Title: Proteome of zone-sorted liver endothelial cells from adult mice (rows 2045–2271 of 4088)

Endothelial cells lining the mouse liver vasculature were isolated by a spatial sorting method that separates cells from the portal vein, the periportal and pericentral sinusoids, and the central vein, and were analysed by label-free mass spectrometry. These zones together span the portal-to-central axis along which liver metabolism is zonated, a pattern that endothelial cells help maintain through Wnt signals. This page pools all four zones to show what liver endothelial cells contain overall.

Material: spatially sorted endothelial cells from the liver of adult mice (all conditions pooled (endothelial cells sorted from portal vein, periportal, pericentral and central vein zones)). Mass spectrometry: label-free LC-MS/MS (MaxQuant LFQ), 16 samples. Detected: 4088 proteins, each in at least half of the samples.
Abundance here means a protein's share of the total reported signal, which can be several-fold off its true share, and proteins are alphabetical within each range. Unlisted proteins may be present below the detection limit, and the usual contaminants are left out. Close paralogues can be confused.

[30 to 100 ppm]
Aass Alpha-aminoadipic semialdehyde synthase, mitochondrial
Aip AH receptor-interacting protein
Aldh1l1 Cytosolic 10-formyltetrahydrofolate dehydrogenase
Ankhd1 Ankyrin repeat and KH domain containing 1
Arap1 Arf-GAP with Rho-GAP domain, ANK repeat and PH domain-containing protein 1
Arf5 ADP-ribosylation factor 5
Arhgef6 Rho guanine nucleotide exchange factor 6
Arih1 E3 ubiquitin-protein ligase ARIH1
Asap2 Arf-GAP with SH3 domain, ANK repeat and PH domain-containing protein 2
Atp2c1 Calcium-transporting ATPase type 2C member 1
Atp6v1c1 V-type proton ATPase subunit C 1
Atrx Transcriptional regulator ATRX
Bcas3 BCAS3 microtubule associated cell migration factor
Bcl2l13 Bcl-2-like protein 13
Btf3 Transcription factor BTF3
Cab39 Calcium-binding protein 39
Camk2g Calcium/calmodulin-dependent protein kinase type II subunit gamma
Cd300lg CMRF35-like molecule 9
Cdc16 Cell division cycle protein 16 homolog
Cdr2l Cerebellar degeneration-related protein 2-like
Cdv3 Protein CDV3
Cers2 Ceramide synthase 2
Cfdp1 Craniofacial development protein 1
Chkb Choline/ethanolamine kinase
Chmp4b Charged multivesicular body protein 4b
Ckb Creatine kinase B-type
Clasp1 CLIP-associating protein 1
Clcc1 Chloride channel CLIC-like protein 1
Cln5 Bis(monoacylglycero)phosphate synthase CLN5
Col1a2 Collagen alpha-2(I) chain
Cops5 COP9 signalosome complex subunit 5
Cpox Oxygen-dependent coproporphyrinogen-III oxidase, mitochondrial
Crlf3 Cytokine receptor-like factor 3
Csk Tyrosine-protein kinase CSK
Csnk2b Casein kinase II subunit beta
Cstf1 Cleavage stimulation factor subunit 1
Ctnnbl1 Beta-catenin-like protein 1
Cwf19l1 CWF19-like protein 1
Dbt Lipoamide acyltransferase component of branched-chain alpha-keto acid dehydrogenase complex, mitochondrial
Dcaf8 DDB1- and CUL4-associated factor 8
Dennd10 DENN domain-containing protein 10
Dennd4c DENN domain-containing protein 4C
Dhdh Trans-1,2-dihydrobenzene-1,2-diol dehydrogenase
Dhx16 Pre-mRNA-splicing factor ATP-dependent RNA helicase DHX16
Dhx29 ATP-dependent RNA helicase DHX29
Dhx30 ATP-dependent RNA helicase DHX30
Dhx57 Putative ATP-dependent RNA helicase DHX57
Dido1 Death-inducer obliterator 1
Dnaja3 DnaJ homolog subfamily A member 3, mitochondrial
Dok1 Docking protein 1
Drg2 Developmentally-regulated GTP-binding protein 2
Dus3l tRNA-dihydrouridine(47) synthase [NAD(P)(+)]-like
Dynll2 Dynein light chain 2, cytoplasmic
Ece1 Endothelin-converting enzyme 1
Eci2 Enoyl-CoA delta isomerase 2
Elp1 Elongator complex protein 1
Ezr Ezrin
F2 Prothrombin
Fam91a1 Protein FAM91A1
Fgd6 FYVE, RhoGEF and PH domain-containing protein 6
Fhip2a FHF complex subunit HOOK interacting protein 2A
Fip1l1 Pre-mRNA 3'-end-processing factor FIP1
Fkbp9 Peptidyl-prolyl cis-trans isomerase FKBP9
Fmr1 Fragile X messenger ribonucleoprotein 1
Fnbp1l Formin-binding protein 1-like
Fndc3a Fibronectin type-III domain-containing protein 3A
Gatad2b Transcriptional repressor p66-beta
Gimap1 GTPase IMAP family member 1
Gipc3 PDZ domain-containing protein GIPC3
Gla Alpha-galactosidase A
Glmp Glycosylated lysosomal membrane protein
Gmpr2 GMP reductase 2
Golim4 Golgi integral membrane protein 4
Golph3 Golgi phosphoprotein 3
Gpr155 Lysosomal cholesterol signaling protein
Gpx3 Glutathione peroxidase 3
Grhpr Glyoxylate reductase/hydroxypyruvate reductase
Grk2 Beta-adrenergic receptor kinase 1
Gstt2 Glutathione S-transferase theta-2
Gtf3c1 General transcription factor 3C polypeptide 1
Gyg1 Glycogenin-1
Hibch 3-hydroxyisobutyryl-CoA hydrolase, mitochondrial
Hpgd 15-hydroxyprostaglandin dehydrogenase [NAD(+)]
Hsdl1 Inactive hydroxysteroid dehydrogenase-like protein 1
Iah1 Isoamyl acetate-hydrolyzing esterase 1 homolog
Idh3b Isocitrate dehydrogenase
Ifi30 Gamma-interferon-inducible lysosomal thiol reductase
Ifit1 Antiviral innate immune response effector IFIT1
Ik Protein Red
Inf2 Inverted formin-2
Irf3 Interferon regulatory factor 3
Isoc1 Isochorismatase domain-containing protein 1
Jcad Junctional cadherin 5-associated protein
Kpna3 Importin subunit alpha-4
Larp1 La-related protein 1
Limd1 LIM domain-containing protein 1
Lrba Lipopolysaccharide-responsive and beige-like anchor protein
Lrch1 Leucine-rich repeat and calponin homology domain-containing protein 1
Lrpap1 Alpha-2-macroglobulin receptor-associated protein
Ltbp4 Latent-transforming growth factor beta-binding protein 4
Map2k2 Dual specificity mitogen-activated protein kinase kinase 2
Map2k6 Dual specificity mitogen-activated protein kinase kinase 6
Mapk14 Mitogen-activated protein kinase 14
Mark2 Serine/threonine-protein kinase MARK2
Mfn1 Mitofusin-1
Mindy1 Ubiquitin carboxyl-terminal hydrolase MINDY-1
Mprip Myosin phosphatase Rho-interacting protein
Myadm Myeloid-associated differentiation marker
Myct1 Myc target protein 1
Myh14 Myosin-14
Myo10 Unconventional myosin-X
Nasp Nuclear autoantigenic sperm protein
Nbas Neuroblastoma amplified sequence
Nbeal2 Neurobeachin-like protein 2
Nceh1 Neutral cholesterol ester hydrolase 1
Ncoa3 Nuclear receptor coactivator 3
Ncoa5 Nuclear receptor coactivator 5
Nedd4l E3 ubiquitin-protein ligase NEDD4-like
Nfic Nuclear factor 1 C-type
Nlrx1 NLR family member X1
Nod1 Nucleotide-binding oligomerization domain-containing protein 1
Nostrin Nostrin
Nucb2 Nucleobindin-2
Nup54 Nuclear pore complex protein Nup54
P2rx7 P2X purinoceptor 7
Pacsin2 Protein kinase C and casein kinase substrate in neurons protein 2
Paf1 RNA polymerase II-associated factor 1 homolog
Papola Poly(A) polymerase alpha
Pde12 2',5'-phosphodiesterase 12
Pgp Glycerol-3-phosphate phosphatase
Pgrmc1 Membrane-associated progesterone receptor component 1
Pitpnc1 Cytoplasmic phosphatidylinositol transfer protein 1
Pla2r1 Secretory phospholipase A2 receptor
Plpbp Pyridoxal phosphate homeostasis protein
Plscr3 Phospholipid scramblase 3
Pnpla6 Patatin-like phospholipase domain-containing protein 6
Pold1 DNA polymerase delta catalytic subunit
Ppp1r8 Nuclear inhibitor of protein phosphatase 1
Prkag1 5'-AMP-activated protein kinase subunit gamma-1
Prkch Protein kinase C eta type
Prrc1 Protein PRRC1
Psmb7 Proteasome subunit beta type-7
Psmb9 Proteasome subunit beta type-9
Pspc1 Paraspeckle component 1
Ptgr2 Prostaglandin reductase 2
Ptpn9 Tyrosine-protein phosphatase non-receptor type 9
Rab12 Ras-related protein Rab-12
Rab22a Ras-related protein Rab-22A
Rab3b Ras-related protein Rab-3B
Rab4b Ras-related protein Rab-4B
Rabl6 Rab-like protein 6
Rae1 mRNA export factor
Rbm17 Splicing factor 45
Relch RAB11-binding protein RELCH
Reps1 RalBP1-associated Eps domain-containing protein 1
Rer1 Protein RER1
Rin2 Ras and Rab interactor 2
Rmdn3 Regulator of microtubule dynamics protein 3
Rnf31 E3 ubiquitin-protein ligase RNF31
Rpl34 Large ribosomal subunit protein eL34
Rpl35 Large ribosomal subunit protein uL29
Rpl38 Large ribosomal subunit protein eL38
Rps26 Small ribosomal subunit protein eS26
Rraga Ras-related GTP-binding protein A
RtcA RNA 3'-terminal phosphate cyclase
Rtn3 Reticulon-3
Sacs Sacsin
Samd9l Sterile alpha motif domain-containing protein 9-like
Sash1 SAM and SH3 domain-containing protein 1
Sbf2 Myotubularin-related protein 13
Scfd2 Sec1 family domain-containing protein 2
Sdf2l1 Stromal cell-derived factor 2-like protein 1
Sel1l Protein sel-1 homolog 1
Serpina1b Alpha-1-antitrypsin 1-2
Serpine2 Glia-derived nexin
Siae Sialate O-acetylesterase
Skic2 Superkiller complex protein 2
Slc39a7 Zinc transporter SLC39A7
Slc43a3 Equilibrative nucleobase transporter 1
Slc4a2 Anion exchange protein 2
Sltm SAFB-like transcription modulator
Smap1 Stromal membrane-associated protein 1
Smarca4 SWI/SNF-related matrix-associated actin-dependent regulator of chromatin subfamily A member 4
Snrpb2 U2 small nuclear ribonucleoprotein B''
Snx14 Sorting nexin-14
Stat2 Signal transducer and activator of transcription 2
Sting1 Stimulator of interferon genes protein
Stk38 Serine/threonine-protein kinase 38
Sub1 Activated RNA polymerase II transcriptional coactivator p15
Sumo2 Small ubiquitin-related modifier 2
Supt16h FACT complex subunit SPT16
Taok2 Serine/threonine-protein kinase TAO2
Tbc1d22a TBC1 domain family member 22A
Tbc1d4 TBC1 domain family member 4
Tbl2 Transducin beta-like protein 2
Tep1 Telomerase protein component 1
Tgfb1i1 Transforming growth factor beta-1-induced transcript 1 protein
Thoc5 THO complex subunit 5 homolog
Timm44 Mitochondrial import inner membrane translocase subunit TIM44
Tmcc3 Transmembrane and coiled-coil domain protein 3
Tmed4 Transmembrane emp24 domain-containing protein 4
Tmem132e Transmembrane protein 132E
Tmem63a Mechanosensitive cation channel TMEM63A
Tollip Toll-interacting protein
Tom1 Target of Myb1 membrane trafficking protein
Tpst2 Protein-tyrosine sulfotransferase 2
Ttc38 Tetratricopeptide repeat protein 38
Ttr Transthyretin
Tut7 Terminal uridylyltransferase 7
Txndc12 Thioredoxin domain-containing protein 12
Txndc17 Thioredoxin domain-containing protein 17
Ube2v1 Ubiquitin-conjugating enzyme E2 variant 1
Ufd1 Ubiquitin recognition factor in ER-associated degradation protein 1
Unc45a Protein unc-45 homolog A
Uox Uricase
Vps26c Vacuolar protein sorting-associated protein 26C
Vta1 Vacuolar protein sorting-associated protein VTA1 homolog
Vti1b Vesicle transport through interaction with t-SNAREs homolog 1B
Vtn Vitronectin
Wapl Wings apart-like protein homolog
Wdr81 WD repeat-containing protein 81
Wdr82 WD repeat-containing protein 82
Wnk1 Serine/threonine-protein kinase WNK1
Zc3h11a Zinc finger CCCH domain-containing protein 11A
Zcchc8 Zinc finger CCHC domain-containing protein 8
Zeb1 Zinc finger E-box-binding homeobox 1
Zw10 Centromere/kinetochore protein zw10 homolog